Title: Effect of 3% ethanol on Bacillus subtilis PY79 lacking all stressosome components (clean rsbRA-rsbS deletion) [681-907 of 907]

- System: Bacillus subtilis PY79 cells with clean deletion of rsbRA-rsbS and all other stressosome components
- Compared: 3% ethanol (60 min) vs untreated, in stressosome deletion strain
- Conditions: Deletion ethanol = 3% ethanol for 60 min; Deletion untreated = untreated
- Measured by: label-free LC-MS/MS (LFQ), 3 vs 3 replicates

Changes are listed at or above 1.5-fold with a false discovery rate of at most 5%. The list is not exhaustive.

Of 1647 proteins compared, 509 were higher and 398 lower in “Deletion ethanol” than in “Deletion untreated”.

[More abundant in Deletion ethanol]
- ykqA – Putative gamma-glutamylcyclotransferase YkqA [P39759]; 2.2x, 3/3 agree
- aroK – Shikimate kinase [P37944]; 2.2x, 3/3 agree
- greA – Transcription elongation factor GreA [P80240]; 2.2x, 3/3 agree
- yyaQ – Uncharacterized protein YyaQ [P37507]; 2.2x, 2/2 agree
- cspC – Cold shock protein CspC [P39158]; 2.2x, 3/3 agree
- brxC – Monothiol bacilliredoxin BrxC [P39914]; 2.2x, 3/3 agree
- nadE – NH(3)-dependent NAD(+) synthetase [P08164]; 2.2x, 3/3 agree
- yfhB – Uncharacterized isomerase YfhB [O31570]; 2.2x, 3/3 agree
- yqgA – Cell wall-binding protein YqgA [P54484]; 2.1x, 3/3 agree
- yvdT – Uncharacterized HTH-type transcriptional regulator YvdT [O07001]; 2.1x, 3/3 agree
- prsA – Foldase protein PrsA [P24327]; 2.1x, 3/3 agree
- remB – Extracellular matrix regulatory protein B [P37525]; 2.1x, 3/3 agree
- ytpP – Thioredoxin-like protein YtpP [O34357]; 2.1x, 3/3 agree
- htpG – Chaperone protein HtpG [P46208]; 2.1x, 3/3 agree
- dsdA – Probable D-serine dehydratase [P54555]; 2.1x, 3/3 agree
- ywlG – UPF0340 protein YwlG [P39157]; 2.1x, 3/3 agree
- htpX – Protease HtpX homolog [O31657]; 2.1x, 3/3 agree
- rapC – Regulatory protein RapC [P94415]; 2.1x, 3/3 agree
- rsbU – Phosphoserine phosphatase RsbU [P40399]; 2.1x, 3/3 agree
- yvrH – Transcriptional regulatory protein YvrH [P94504]; 2.1x, 3/3 agree
- ydhC – Uncharacterized HTH-type transcriptional regulator YdhC [O05494]; 2.1x, 3/3 agree
- ysmA – Uncharacterized protein YsmA [P11469]; 2.1x, 3/3 agree
- ydiF – Putative ATP-binding protein YdiF [O05519]; 2.1x, 3/3 agree
- sigH – RNA polymerase sigma-H factor [P17869]; 2.1x, 3/3 agree
- pgcA – Phosphoglucomutase [P18159]; 2.1x, 3/3 agree
- yktB – UPF0637 protein YktB [Q45498]; 2.1x, 3/3 agree
- aroH – Chorismate mutase AroH [P19080]; 2.1x, 3/3 agree
- yrkD – Uncharacterized protein YrkD [P54431]; 2.1x, 2/2 agree
- iolU – scyllo-inositol 2-dehydrogenase (NADP(+)) IolU [O05265]; 2.1x, 3/3 agree
- uvrB – UvrABC system protein B [P37954]; 2x, 3/3 agree
- ytcJ – Putative amidohydrolase YtcJ [O34355]; 2x, 3/3 agree
- yabA – Replication initiation control protein YabA [P37542]; 2x, 3/3 agree
- hag – Flagellin [P02968]; 2x, 3/3 agree
- moeA – Molybdopterin molybdenumtransferase [O31703]; 2x, 3/3 agree
- nudF – ADP-ribose pyrophosphatase [P54570]; 2x, 3/3 agree
- suhB – Inositol-1-monophosphatase [Q45499]; 2x, 3/3 agree
- nrdR – Transcriptional repressor NrdR [Q45549]; 2x, 3/3 agree
- bfmBAB – 2-oxoisovalerate dehydrogenase subunit beta [P37941]; 2x, 3/3 agree
- aroD – 3-dehydroquinate dehydratase [P35146]; 2x, 3/3 agree
- ywtE – 5-amino-6-(5-phospho-D-ribitylamino)uracil phosphatase YwtE [P96741]; 2x, 3/3 agree
- mhqA – Putative ring-cleaving dioxygenase MhqA [O34689]; 2x, 3/3 agree
- yunD – Uncharacterized metallophosphoesterase YunD [O32133]; 2x, 3/3 agree
- yukE – Protein YukE [C0SP85]; 2x, 3/3 agree
- brxA – Bacilliredoxin BrxA [P54170]; 2x, 3/3 agree
- ilvK – Branched-chain-amino-acid aminotransferase 2 [P39576]; 2x, 3/3 agree
- yttA – Uncharacterized membrane protein YttA [Q795Q5]; 2x, 3/3 agree
- ymcA – Uncharacterized protein YmcA [O31779]; 2x, 3/3 agree
- gcvPB – Probable glycine dehydrogenase (decarboxylating) subunit 2 [P54377]; 2x, 3/3 agree
- gcvPA – Probable glycine dehydrogenase (decarboxylating) subunit 1 [P54376]; 2x, 3/3 agree
- yhfI – Probable metallo-hydrolase YhfI [O07607]; 2x, 3/3 agree
- rpmGA – Large ribosomal subunit protein bL33A [P56849]; 2x, 3/3 agree
- punA – Purine nucleoside phosphorylase 1 [P46354]; 1.9x, 3/3 agree
- yutD – Putative antitoxin YutD [O32127]; 1.9x, 3/3 agree
- yjcS – Uncharacterized protein YjcS [O31641]; 1.9x, 3/3 agree
- sigB – RNA polymerase sigma-B factor [P06574]; 1.9x, 3/3 agree
- yvcJ – Nucleotide-binding protein YvcJ [O06973]; 1.9x, 3/3 agree
- yerC – Uncharacterized protein YerC [Q7BVT7]; 1.9x, 3/3 agree
- xre – HTH-type transcriptional regulator Xre [P23789]; 1.9x, 3/3 agree
- bdhA – (R,R)-butanediol dehydrogenase [O34788]; 1.9x, 3/3 agree
- yutE – Putative RNase YutE [O32126]; 1.9x, 3/3 agree
- ytoP – Putative aminopeptidase YtoP [O34924]; 1.9x, 3/3 agree
- bfmBAA – 2-oxoisovalerate dehydrogenase subunit alpha [P37940]; 1.9x, 3/3 agree
- panD – Aspartate 1-decarboxylase [P52999]; 1.9x, 3/3 agree
- mhqD – Putative hydrolase MhqD [O34842]; 1.9x, 3/3 agree
- yvfG – Uncharacterized protein YvfG [P71066]; 1.9x, 3/3 agree
- rpmD – Large ribosomal subunit protein uL30 [P19947]; 1.9x, 3/3 agree
- glcT – PtsGHI operon antiterminator [O31691]; 1.9x, 3/3 agree
- moaA – GTP 3',8-cyclase [P39757]; 1.9x, 3/3 agree
- ctsR – Transcriptional regulator CtsR [P37568]; 1.9x, 3/3 agree
- ymfI – Uncharacterized oxidoreductase YmfI [O31767]; 1.9x, 3/3 agree
- dhbF – Dimodular nonribosomal peptide synthase [P45745]; 1.9x, 2/2 agree
- htrA – Serine protease Do-like HtrA [O34358]; 1.9x, 3/3 agree
- bsaA – Glutathione peroxidase homolog BsaA [P52035]; 1.8x, 3/3 agree
- ysnA – dITP/XTP pyrophosphatase [P94558]; 1.8x, 3/3 agree
- gndA – 6-phosphogluconate dehydrogenase, NADP(+)-dependent, decarboxylating [P80859]; 1.8x, 3/3 agree
- cssR – Transcriptional regulatory protein CssR [O32192]; 1.8x, 3/3 agree
- lplJ – Lipoate-protein ligase LplJ [O07608]; 1.8x, 3/3 agree
- ysdB – Sigma-w pathway protein YsdB [P94520]; 1.8x, 3/3 agree
- ykuU – Putative peroxiredoxin YkuU [O34564]; 1.8x, 3/3 agree
- xerD – Tyrosine recombinase XerD [P46352]; 1.8x, 3/3 agree
- copZ – Copper chaperone CopZ [O32221]; 1.8x, 3/3 agree
- yfhH – Uncharacterized protein YfhH [O31576]; 1.8x, 3/3 agree
- floA – Flotillin-like protein FloA [P54466]; 1.8x, 3/3 agree
- csrA – Translational regulator CsrA [P33911]; 1.8x, 3/3 agree
- lon1 – Lon protease 1 [P37945]; 1.8x, 3/3 agree
- ndoAI – Antitoxin EndoAI [P96621]; 1.8x, 3/3 agree
- ecsA – ABC-type transporter ATP-binding protein EcsA [P55339]; 1.8x, 3/3 agree
- ylxM – UPF0122 protein YlxM [P37104]; 1.8x, 3/3 agree
- sufB – Iron-sulfur cluster assembly protein SufB [O32162]; 1.8x, 3/3 agree
- pncA – Uncharacterized isochorismatase family protein PncA [O32091]; 1.8x, 3/3 agree
- sufD – Iron-sulfur cluster assembly protein SufD [O32165]; 1.8x, 3/3 agree
- yqfB – Membrane protein YqfB [P54467]; 1.8x, 3/3 agree
- pksN – Polyketide synthase PksN [O31782]; 1.8x, 2/2 agree
- dltC – D-alanyl carrier protein [P39579]; 1.8x, 3/3 agree
- oppD – Oligopeptide transport ATP-binding protein OppD [P24136]; 1.8x, 3/3 agree
- addA – ATP-dependent helicase/nuclease subunit A [P23478]; 1.7x, 3/3 agree
- yqiG – Probable NADH-dependent flavin oxidoreductase YqiG [P54524]; 1.7x, 3/3 agree
- ydiR – Type II restriction enzyme BsuMI component YdiR [O35025]; 1.7x, 3/3 agree
- fra – Intracellular iron chaperone frataxin [Q797E6]; 1.7x, 3/3 agree
- infA – Translation initiation factor IF-1 [P20458]; 1.7x, 3/3 agree
- sufC – Vegetative protein 296 [P80866]; 1.7x, 3/3 agree
- sufU – Zinc-dependent sulfurtransferase SufU [O32163]; 1.7x, 3/3 agree
- thiM – Hydroxyethylthiazole kinase [P39593]; 1.7x, 3/3 agree
- serA – D-3-phosphoglycerate dehydrogenase [P35136]; 1.7x, 3/3 agree
- exuR – Probable HTH-type transcriptional repressor ExuR [Q9JMQ1]; 1.7x, 3/3 agree
- fur – Ferric uptake regulation protein [P54574]; 1.7x, 3/3 agree
- ytkP – Probable cysteine synthase [O34476]; 1.7x, 3/3 agree
- ywlF – Putative sugar phosphate isomerase YwlF [P39156]; 1.7x, 3/3 agree
- cah – Cephalosporin-C deacetylase [P94388]; 1.7x, 3/3 agree
- yueD – Benzil reductase ((S)-benzoin forming) [O32099]; 1.7x, 3/3 agree
- yeeI – Probable transcriptional regulatory protein YeeI [O31509]; 1.7x, 3/3 agree
- ytxG – UPF0478 protein YtxG [P40779]; 1.7x, 3/3 agree
- cysK – Cysteine synthase [P37887]; 1.7x, 3/3 agree
- aimA – Glutamate/serine transporter AimA [Q45577]; 1.7x, 3/3 agree
- nfrA2 – FMN reductase [NAD(P)H] [P94424]; 1.7x, 3/3 agree
- helD – DNA helicase IV [O32215]; 1.7x, 3/3 agree
- yusV – Probable siderophore transport system ATP-binding protein YusV [O32188]; 1.7x, 3/3 agree
- yhdR – Putative aspartate aminotransferase YhdR [O07587]; 1.7x, 3/3 agree
- sipT – Signal peptidase I T [P71013]; 1.7x, 3/3 agree
- yqhQ – Uncharacterized protein YqhQ [P54515]; 1.7x, 3/3 agree
- ywpF – Uncharacterized protein YwpF [P94588]; 1.6x, 3/3 agree
- defB – Peptide deformylase 2 [Q45495]; 1.6x, 3/3 agree
- yppE – Uncharacterized protein YppE [P50833]; 1.6x, 3/3 agree
- dnaK – Chaperone protein DnaK [P17820]; 1.6x, 3/3 agree
- yheG – Uncharacterized protein YheG [O07548]; 1.6x, 3/3 agree
- yfmF – Fe(3+)-citrate import ATP-binding protein YfmF [O34510]; 1.6x, 3/3 agree
- rok – Repressor Rok [O34857]; 1.6x, 3/3 agree
- rlmH – Ribosomal RNA large subunit methyltransferase H [Q45601]; 1.6x, 3/3 agree
- yfmR – Uncharacterized ABC transporter ATP-binding protein YfmR [O06476]; 1.6x, 3/3 agree
- moaE – Molybdopterin synthase catalytic subunit [O31705]; 1.6x, 3/3 agree
- spo0J – Stage 0 sporulation protein J [P26497]; 1.6x, 3/3 agree
- yjjA – Uncharacterized protein YjjA [O34394]; 1.6x, 3/3 agree
- soj – Sporulation initiation inhibitor protein Soj [P37522]; 1.6x, 3/3 agree
- galE – UDP-glucose 4-epimerase [P55180]; 1.6x, 3/3 agree
- ykuJ – Uncharacterized protein YkuJ [O34588]; 1.6x, 3/3 agree
- lytC – N-acetylmuramoyl-L-alanine amidase LytC [Q02114]; 1.6x, 3/3 agree
- dynA – Dynamin-like protein A [P54159]; 1.6x, 3/3 agree
- cspB – Cold shock protein CspB [P32081]; 1.6x, 3/3 agree
- ygaF – Peroxiredoxin Bcp [Q796Y8]; 1.6x, 3/3 agree
- gtaB – UTP--glucose-1-phosphate uridylyltransferase [Q05852]; 1.6x, 3/3 agree
- azoR2 – FMN-dependent NADH:quinone oxidoreductase 2 [O32224]; 1.6x, 3/3 agree
- mcpC – Methyl-accepting chemotaxis protein McpC [P54576]; 1.6x, 3/3 agree
- ytxK – Uncharacterized protein YtxK [P37876]; 1.6x, 3/3 agree
- gudB – Cryptic catabolic NAD-specific glutamate dehydrogenase GudB [P50735]; 1.6x, 3/3 agree
- clpY – ATP-dependent protease ATPase subunit ClpY [P39778]; 1.6x, 3/3 agree
- yebG – Uncharacterized protein YebG [O34700]; 1.5x, 3/3 agree
- rlbA – Probable ribosome maturation protein RlbA [P05650]; 1.5x, 3/3 agree
- yvcN – Uncharacterized acetyltransferase YvcN [O06977]; 1.5x, 2/2 agree
- moaB – Molybdenum cofactor biosynthesis protein B [O34457]; 1.5x, 3/3 agree
- pbpH – Penicillin-binding protein H [Q796K8]; 1.5x, 3/3 agree
- ypiP – Uncharacterized protein YpiP [P54171]; 1.5x, 3/3 agree
- mtrB – Transcription attenuation protein MtrB [P19466]; 1.5x, 3/3 agree
- yueI – Uncharacterized protein YueI [O32092]; 1.5x, 2/2 agree
- pncB – Nicotinate phosphoribosyltransferase [O32090]; 1.5x, 3/3 agree
- dctA – C4-dicarboxylate transport protein [P96603]; 1.5x, 3/3 agree
- ycsA – Probable tartrate dehydrogenase/decarboxylase [P42958]; 1.5x, 3/3 agree
- rex – Redox-sensing transcriptional repressor Rex [O05521]; 1.5x, 3/3 agree
- ytoI – Uncharacterized protein YtoI [O34921]; 1.5x, 3/3 agree
- cysI – Sulfite reductase [NADPH] hemoprotein beta-component [O32213]; 1.5x, 3/3 agree
- lipA – Lipoyl synthase [O32129]; 1.5x, 3/3 agree
- ysnB – Probable metallophosphoesterase YsnB [P94559]; 1.5x, 3/3 agree
- oppC – Oligopeptide transport system permease protein OppC [P24139]; 1.5x, 3/3 agree
- comN – Post-transcriptional regulator ComN [O32049]; 1.5x, 3/3 agree
- ydfG – Uncharacterized protein YdfG [P96684]; 1.5x, 3/3 agree

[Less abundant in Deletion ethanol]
- lepA – Elongation factor 4 [P37949]; 1.6x, 3/3 agree
- csbB – Putative glycosyltransferase CsbB [Q45539]; 1.6x, 3/3 agree
- mscL – Large-conductance mechanosensitive channel [P94585]; 1.6x, 3/3 agree
- walK – Sensor histidine kinase WalK [Q45614]; 1.6x, 3/3 agree
- xseA – Exodeoxyribonuclease 7 large subunit [P54521]; 1.6x, 3/3 agree
- yabB – Probable RNA methyltransferase YabB [P37543]; 1.6x, 3/3 agree
- cmk – Cytidylate kinase [P38493]; 1.6x, 3/3 agree
- ssbA – Single-stranded DNA-binding protein A [P37455]; 1.6x, 3/3 agree
- srfAC – Surfactin synthase subunit 3 [Q08787]; 1.6x, 3/3 agree
- ydbJ – Uncharacterized ABC transporter ATP-binding protein YdbJ [P96605]; 1.6x, 3/3 agree
- rplR – Large ribosomal subunit protein uL18 [P46899]; 1.6x, 3/3 agree
- yhcI – Uncharacterized protein YhcI [P54593]; 1.6x, 3/3 agree
- srfAB – Surfactin synthase subunit 2 [Q04747]; 1.6x, 3/3 agree
- hslO – 33 kDa chaperonin [P37565]; 1.6x, 3/3 agree
- ansA – L-asparaginase 1 [P26900]; 1.6x, 3/3 agree
- apt – Adenine phosphoribosyltransferase [O34443]; 1.6x, 3/3 agree
- ytsJ – Bifunctional malic/malolactic enzyme [O34962]; 1.6x, 3/3 agree
- mdtR – HTH-type transcriptional repressor MdtR [O32181]; 1.6x, 3/3 agree
- pdhB – Pyruvate dehydrogenase E1 component subunit beta [P21882]; 1.6x, 3/3 agree
- rplK – Large ribosomal subunit protein uL11 [Q06796]; 1.6x, 3/3 agree
- pbpX – Putative penicillin-binding protein PbpX [O31773]; 1.6x, 3/3 agree
- ybxB – Uncharacterized protein YbxB [P37872]; 1.6x, 3/3 agree
- ychF – Ribosome-binding ATPase YchF [P37518]; 1.6x, 3/3 agree
- yccF – Uncharacterized protein YccF [O34478]; 1.6x, 3/3 agree
- treA – Trehalose-6-phosphate hydrolase [P39795]; 1.6x, 3/3 agree
- dltB – Teichoic acid D-alanyltransferase [P39580]; 1.6x, 3/3 agree
- hemE – Uroporphyrinogen decarboxylase [P32395]; 1.6x, 3/3 agree
- rpsC – Small ribosomal subunit protein uS3 [P21465]; 1.6x, 3/3 agree
- rsfS – Ribosomal silencing factor RsfS [P54457]; 1.6x, 3/3 agree
- yrhG – Uncharacterized transporter YrhG [O05399]; 1.5x, 3/3 agree
- rnhB – Ribonuclease HII [O31744]; 1.5x, 3/3 agree
- ileS – Isoleucine--tRNA ligase [Q45477]; 1.5x, 3/3 agree
- prmA – Ribosomal protein L11 methyltransferase [P54460]; 1.5x, 3/3 agree
- ykaA – UPF0111 protein YkaA [O34454]; 1.5x, 3/3 agree
- ywqA – Putative ATP-dependent helicase/translocase YwqA [P94593]; 1.5x, 2/2 agree
- nusB – Transcription antitermination protein NusB [P54520]; 1.5x, 3/3 agree
- yxaI – Uncharacterized protein YxaI [P42108]; 1.5x, 2/2 agree
- yfkN – Trifunctional nucleotide phosphoesterase protein YfkN [O34313]; 1.5x, 3/3 agree
- gdpP – Cyclic-di-AMP phosphodiesterase GdpP [P37484]; 1.5x, 2/2 agree
- coaX – Type III pantothenate kinase [P37564]; 1.5x, 3/3 agree
- ypmS – Uncharacterized protein YpmS [P54179]; 1.5x, 3/3 agree
- aroE – Shikimate dehydrogenase (NADP(+)) [P54374]; 1.5x, 3/3 agree
- hemB – Delta-aminolevulinic acid dehydratase [P30950]; 1.5x, 3/3 agree
- dinG – 3'-5' exonuclease DinG [P54394]; 1.5x, 3/3 agree
- opuAB – Glycine betaine transport system permease protein OpuAB [P46921]; 1.5x, 2/2 agree
- prs – Ribose-phosphate pyrophosphokinase [P14193]; 1.5x, 3/3 agree
- znuA – High-affinity zinc uptake system protein ZnuA [O34966]; 1.5x, 3/3 agree
- proS – Proline--tRNA ligase [O31755]; 1.5x, 3/3 agree
- infB – Translation initiation factor IF-2 [P17889]; 1.5x, 3/3 agree
- ftsE – Cell division ATP-binding protein FtsE [O34814]; 1.5x, 3/3 agree
- yfhC – Putative NAD(P)H nitroreductase YfhC [O31571]; 1.5x, 3/3 agree
- tsf – Elongation factor Ts [P80700]; 1.5x, 3/3 agree
- thrS – Threonine--tRNA ligase 1 [P18255]; 1.5x, 3/3 agree
- fapR – Transcription factor FapR [O34835]; 1.5x, 3/3 agree
- yacD – Putative peptidyl-prolyl cis-trans isomerase YacD [P37566]; 1.5x, 3/3 agree
- mhqR – HTH-type transcriptional regulator MhqR [O31672]; 1.5x, 3/3 agree
- rplQ – Large ribosomal subunit protein bL17 [P20277]; 1.5x, 3/3 agree
- dbpA – ATP-dependent RNA helicase DbpA [P42305]; 1.5x, 3/3 agree
- resE – Sensor histidine kinase ResE [P35164]; 1.5x, 3/3 agree
- der – GTPase Der [P50743]; 1.5x, 3/3 agree
- uppS – Isoprenyl transferase [O31751]; 1.5x, 3/3 agree
- rqcP2 – Ribosome-associated protein quality control protein P2 [P71020]; 1.5x, 3/3 agree
- rpoA – DNA-directed RNA polymerase subunit alpha [P20429]; 1.5x, 3/3 agree